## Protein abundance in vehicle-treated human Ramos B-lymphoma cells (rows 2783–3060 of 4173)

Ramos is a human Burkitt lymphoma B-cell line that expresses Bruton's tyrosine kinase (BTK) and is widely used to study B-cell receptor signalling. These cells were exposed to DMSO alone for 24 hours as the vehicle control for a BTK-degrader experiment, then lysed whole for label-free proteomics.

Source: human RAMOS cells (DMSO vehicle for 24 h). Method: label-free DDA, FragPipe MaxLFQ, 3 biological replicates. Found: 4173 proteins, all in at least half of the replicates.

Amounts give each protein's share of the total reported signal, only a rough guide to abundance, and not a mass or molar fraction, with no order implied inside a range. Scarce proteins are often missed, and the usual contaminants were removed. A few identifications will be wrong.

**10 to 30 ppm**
sn-1-specific diacylglycerol lipase ABHD11 (ABHD11); Cytoplasmic aconitate hydratase (ACO1); Peroxisomal acyl-coenzyme A oxidase 1 (ACOX1); Alpha-adducin (ADD1); Gamma-adducin (ADD3); 2-aminoethanethiol dioxygenase (ADO); Protein argonaute-3 (AGO3); A-kinase anchor protein 8 (AKAP8); RAC-beta serine/threonine-protein kinase (AKT2); E3 ubiquitin-protein ligase AMFR (AMFR); Nuclear protein AMMECR1 (AMMECR1); Anaphase-promoting complex subunit 2 (ANAPC2); Anaphase-promoting complex subunit 4 (ANAPC4); Rabankyrin-5 (ANKFY1); Serine/threonine-protein kinase A-Raf (ARAF); Arfaptin-2 (ARFIP2); Rho GTPase-activating protein 35 (ARHGAP35); AT-rich interactive domain-containing protein 2 (ARID2); E3 ubiquitin-protein ligase ARIH2 (ARIH2); Beta-arrestin-2 (ARRB2); Activating signal cointegrator 1 complex subunit 3 (ASCC3); Arginyl-tRNA--protein transferase 1 (ATE1); Copper transport protein ATOX1 (ATOX1); Plasma membrane calcium-transporting ATPase 1 (ATP2B1); Phospholipid-transporting ATPase IA (ATP8A1); Ataxin-2 (ATXN2).
Late secretory pathway protein AVL9 homolog (AVL9); Bromodomain adjacent to zinc finger domain protein 2A (BAZ2A); Beclin-1 (BECN1); Dual E2 ubiquitin-conjugating enzyme/E3 ubiquitin-protein ligase BIRC6 (BIRC6); Biorientation of chromosomes in cell division protein 1-like 1 (BOD1L1); Nucleosome-remodeling factor subunit BPTF (BPTF); Ashwin (C2orf49); Calcium-binding and coiled-coil domain-containing protein 2 (CALCOCO2); Calcium/calmodulin-dependent protein kinase type 1D (CAMK1D); Calcium-regulated heat-stable protein 1 (CARHSP1); Caspase-7 (CASP7); Coiled-coil domain-containing protein 134 (CCDC134); Coiled-coil domain-containing protein 97 (CCDC97); Cerebral cavernous malformations 2 protein (CCM2); Cell division cycle protein 27 homolog (CDC27); Centromere protein C (CENPC); Centrosomal protein of 170 kDa (CEP170); Centrosomal protein of 97 kDa (CEP97); Chromatin assembly factor 1 subunit A (CHAF1A); Chromodomain-helicase-DNA-binding protein 8 (CHD8); CCR4-NOT transcription complex subunit 6-like (CNOT6L); Cytochrome c oxidase assembly factor 7 (COA7); Conserved oligomeric Golgi complex subunit 4 (COG4); COMM domain-containing protein 8 (COMMD8); COMM domain-containing protein 9 (COMMD9); Cytochrome c oxidase assembly protein COX19 (COX19).
Beta/gamma crystallin domain-containing protein 1 (CRYBG1); Casein kinase I isoform delta (CSNK1D); RNA polymerase II subunit A C-terminal domain phosphatase (CTDP1); Protein CASP (CUX1); C-X-C chemokine receptor type 4 (CXCR4); Cytohesin-1 (CYTH1); DDB1- and CUL4-associated factor 7 (DCAF7); Deoxycytidylate deaminase (DCTD); DCN1-like protein 5 (DCUN1D5); Phospholipase DDHD1 (DDHD1); Diacylglycerol kinase alpha (DGKA); Dehydrogenase/reductase SDR family member 1 (DHRS1); Dehydrogenase/reductase SDR family member 4 (DHRS4); Protein diaphanous homolog 2 (DIAPH2); DNA methyltransferase 1-associated protein 1 (DMAP1); RNA/RNP complex-1-interacting phosphatase (DUSP11); Cytoplasmic dynein 1 light intermediate chain 2 (DYNC1LI2); Enhancer of mRNA-decapping protein 3 (EDC3); Probable RNA-binding protein EIF1AD (EIF1AD); Elongator complex protein 3 (ELP3); Beta-enolase (ENO3); Erbin (ERBIN); Endoplasmic reticulum-Golgi intermediate compartment protein 3 (ERGIC3); 3'-5' exoribonuclease 1 (ERI1); Electron transfer flavoprotein-ubiquinone oxidoreductase, mitochondrial (ETFDH); Exocyst complex component 3 (EXOC3).
Exocyst complex component 4 (EXOC4); Fanconi anemia group I protein (FANCI); Phenylalanine--tRNA ligase, mitochondrial (FARS2); Friend leukemia integration 1 transcription factor (FLI1); Formin-binding protein 4 (FNBP4); Focadhesin (FOCAD); UAP56-interacting factor (FYTTD1); Cyclin-G-associated kinase (GAK); UDP-glucose 4-epimerase (GALE); Glutamyl-tRNA(Gln) amidotransferase subunit B, mitochondrial (GATB); 2-amino-3-ketobutyrate coenzyme A ligase, mitochondrial (GCAT); Glutamate--cysteine ligase regulatory subunit (GCLM); DNA replication complex GINS protein PSF3 (GINS3); Mannose-1-phosphate guanylyltransferase catalytic subunit beta (GMPPB); Golgin subfamily A member 2 (GOLGA2); Alanine aminotransferase 2 (GPT2); Genetic suppressor element 1 (GSE1); Transcription initiation factor IIA subunit 1 (GTF2A1); Glycogen [starch] synthase, muscle (GYS1); Hydroxyacylglutathione hydrolase, mitochondrial (HAGH); Holocytochrome c-type synthase (HCCS); Protein deacetylase HDAC6 (HDAC6); Protein HGH1 homolog (HGH1); HLA class I histocompatibility antigen, C alpha chain (HLA-C); Hydroxymethylglutaryl-CoA lyase, mitochondrial (HMGCL); Heterogeneous nuclear ribonucleoprotein L-like (HNRNPLL).
Protein Hook homolog 3 (HOOK3); Histone PARylation factor 1 (HPF1); Inactive hydroxysteroid dehydrogenase-like protein 1 (HSDL1); Protein HTATIP2 (HTATIP2); Intraflagellar transport protein 27 homolog (IFT27); 2-hydroxyacyl-CoA lyase 2 (ILVBL); Integrator complex subunit 9 (INTS9); Interferon regulatory factor 4 (IRF4); Pre-mRNA-splicing factor ISY1 homolog (ISY1); Integrin alpha-L (ITGAL); Protein IWS1 homolog (IWS1); Tyrosine-protein kinase JAK3 (JAK3); Bifunctional arginine demethylase and lysyl-hydroxylase JMJD6 (JMJD6); Katanin p60 ATPase-containing subunit A1 (KATNA1); Uncharacterized protein KIAA0232 (KIAA0232); Uncharacterized protein KIAA2013 (KIAA2013); Kinesin-associated protein 3 (KIFAP3); GTPase KRas (KRAS); Inner nuclear membrane protein Man1 (LEMD3); Lysophosphatidylcholine acyltransferase 1 (LPCAT1); Ligand-dependent nuclear receptor-interacting factor 1 (LRIF1); Leucine-rich repeat-containing protein 14B (LRRC14B); Protein LSM12 (LSM12); Protein LSM14 homolog B (LSM14B); Tyrosine-protein kinase Lyn (LYN); Leucine zipper transcription factor-like protein 1 (LZTFL1).
Melanoma-associated antigen D2 (MAGED2); Mannosyl-oligosaccharide 1,2-alpha-mannosidase IA (MAN1A1); Myc-associated zinc finger protein (MAZ); Mediator of RNA polymerase II transcription subunit 20 (MED20); Myocyte-specific enhancer factor 2D (MEF2D); eEF1A lysine and N-terminal methyltransferase (METTL13); rRNA N(6)-adenosine-methyltransferase METTL5 (METTL5); Melanoma inhibitory activity protein 2 (MIA2); Protein ENL (MLLT1); Mortality factor 4-like protein 2 (MORF4L2); 3-mercaptopyruvate sulfurtransferase (MPST); Large ribosomal subunit protein uL22m (MRPL22); Large ribosomal subunit protein mL46 (MRPL46); Large ribosomal subunit protein mL66 (MRPS18A); Small ribosomal subunit protein bS21m (MRPS21); Protein misato homolog 1 (MSTO1); Poly(A) RNA polymerase, mitochondrial (MTPAP); Nucleus accumbens-associated protein 1 (NACC1); Glutamine-dependent NAD(+) synthetase (NADSYN1); Nicotinate phosphoribosyltransferase (NAPRT); Nuclear receptor corepressor 1 (NCOR1); Nucleoporin NDC1 (NDC1); NADH dehydrogenase [ubiquinone] 1 alpha subcomplex subunit 7 (NDUFA7); NADH dehydrogenase [ubiquinone] 1 alpha subcomplex assembly factor 4 (NDUFAF4); Protein arginine methyltransferase NDUFAF7, mitochondrial (NDUFAF7); Protein NEDD1 (NEDD1).
Serine/threonine-protein kinase Nek3 (NEK3); Negative elongation factor C/D (NELFCD); Nuclear factor of activated T-cells, cytoplasmic 2 (NFATC2); NF-kappa-B inhibitor epsilon (NFKBIE); Peptide-N(4)-(N-acetyl-beta-glucosaminyl)asparagine amidase (NGLY1); NHL repeat-containing protein 2 (NHLRC2); Neurolysin, mitochondrial (NLN); Neuroplastin (NPTN); Nuclear respiratory factor 1 (NRF1); Non-structural maintenance of chromosomes element 3 homolog (NSMCE3); Cancer-related nucleoside-triphosphatase (NTPCR); 2'-5'-oligoadenylate synthase 3 (OAS3); Origin recognition complex subunit 4 (ORC4); Oxysterol-binding protein-related protein 8 (OSBPL8); Ubiquitin thioesterase otulin (OTULIN); Presenilin-associated rhomboid-like protein, mitochondrial (PARL); Poly [ADP-ribose] polymerase 2 (PARP2); PRKC apoptosis WT1 regulator protein (PAWR); Phosducin-like protein 3 (PDCL3); Pyruvate dehydrogenase protein X component, mitochondrial (PDHX); [Pyruvate dehydrogenase (acetyl-transferring)] kinase isozyme 3, mitochondrial (PDK3); PDZ and LIM domain protein 5 (PDLIM5); Protein pelota homolog (PELO); Profilin-2 (PFN2); Geranylgeranyl transferase type-1 subunit beta (PGGT1B); GPI-anchor transamidase component PIGS (PIGS).
GPI-anchor transamidase component PIGT (PIGT); Xaa-Arg dipeptidase (PM20D2); Protein PML (PML); DNA-directed RNA polymerase I subunit RPA2 (POLR1B); DNA-directed RNA polymerase III subunit RPC2 (POLR3B); DNA-directed RNA polymerase III subunit RPC4 (POLR3D); Inositol hexakisphosphate and diphosphoinositol-pentakisphosphate kinase 2 (PPIP5K2); Phostensin (PPP1R18); Proline-rich protein PRCC (PRCC); Protein kinase C delta type (PRKCD); Serine/threonine-protein kinase D2 (PRKD2); PRKR-interacting protein 1 (PRKRIP1); Pre-mRNA-processing factor 39 (PRPF39); Ras-related protein Rab-4B (RAB4B); RNA guanine-N7 methyltransferase activating subunit (RAMAC); Rap guanine nucleotide exchange factor 6 (RAPGEF6); Ras GTPase-activating protein 4B (RASA4B); RasGAP-activating-like protein 1 (RASAL1); E3 ubiquitin-protein ligase RBBP6 (RBBP6); RNA-binding protein 7 (RBM7); Retinol dehydrogenase 13 (RDH13); Retinol dehydrogenase 14 (RDH14); Regulator of G-protein signaling 10 (RGS10); Chaperone Ric-8A (RIC8A); E3 ubiquitin-protein ligase BRE1A (RNF20); RING-box protein 2 (RNF7).
Aminopeptidase B (RNPEP); Protein XRP2 (RP2); Ribosome production factor 1 (RPF1); Ribosomal protein eL22-like (RPL22L1); Pseudouridylate synthase RPUSD2 (RPUSD2); Ribosomal RNA processing protein 36 homolog (RRP36); RWD domain-containing protein 4 (RWDD4); Histone deacetylase complex subunit SAP30 (SAP30); SAP30-binding protein (SAP30BP); Protein strawberry notch homolog 1 (SBNO1); Scavenger receptor class B member 1 (SCARB1); Splicing regulator SDE2 (SDE2); Actin-histidine N-methyltransferase (SETD3); Sphingosine-1-phosphate lyase 1 (SGPL1); SH2B adapter protein 2 (SH2B2); SH3 domain-containing kinase-binding protein 1 (SH3KBP1); Mitochondrial glutamate carrier 1 (SLC25A22); Long-chain fatty acid transport protein 4 (SLC27A4); Equilibrative nucleoside transporter 1 (SLC29A1); Kanadaptin (SLC4A1AP); STE20-like serine/threonine-protein kinase (SLK); Structural maintenance of chromosomes protein 5 (SMC5); Sorting nexin-12 (SNX12); Kinetochore protein Spc24 (SPC24); Maspardin (SPG21); Serum response factor-binding protein 1 (SRFBP1).
AMSH-like protease (STAMBPL1); Stromal interaction molecule 2 (STIM2); Serine/threonine-protein kinase 38 (STK38); Stomatin (STOM); Syntaxin-binding protein 2 (STXBP2); TBC1 domain family member 10B (TBC1D10B); Carabin (TBC1D10C); G/T mismatch-specific thymine DNA glycosylase (TDG); Tuftelin-interacting protein 11 (TFIP11); Protein THEM6 (THEM6); Mitochondrial import inner membrane translocase subunit Tim21 (TIMM21); Transmembrane emp24 domain-containing protein 4 (TMED4); Transmembrane protein 192 (TMEM192); Transmembrane protein 209 (TMEM209); Transmembrane protein 43 (TMEM43); Transmembrane protein 87A (TMEM87A); Transmembrane and ubiquitin-like domain-containing protein 1 (TMUB1); TOX high mobility group box family member 4 (TOX4); Thiopurine S-methyltransferase (TPMT); Trafficking protein particle complex subunit 12 (TRAPPC12); Trafficking protein particle complex subunit 8 (TRAPPC8); E3 ubiquitin/ISG15 ligase TRIM25 (TRIM25); Activating signal cointegrator 1 (TRIP4); Multifunctional methyltransferase subunit TRM112-like protein (TRMT112); Transformation/transcription domain-associated protein (TRRAP); TSC22 domain family protein 4 (TSC22D4).
Gamma-tubulin complex component 4 (TUBGCP4); Ubiquitin-associated protein 2 (UBAP2); Ubiquitin-conjugating enzyme E2 R2 (UBE2R2); Ubiquitin conjugation factor E4 B (UBE4B); Ubiquitin-like protein 4A (UBL4A); Guanine nucleotide exchange factor VAV2 (VAV2); Vinculin (VCL); Vacuolar protein sorting-associated protein 26B (VPS26B); Vacuolar protein sorting-associated protein 45 (VPS45); Vesicle transport through interaction with t-SNAREs homolog 1A (VTI1A); WASH complex subunit 2A (WASHC2A); WASH complex subunit 4 (WASHC4); Protein YIPF3 (YIPF3); Splicing factor YJU2 (YJU2); Zinc finger CCHC domain-containing protein 8 (ZCCHC8); Zinc finger protein-like 1 (ZFPL1); Zinc finger protein 428 (ZNF428); Zinc finger protein ZPR1 (ZPR1).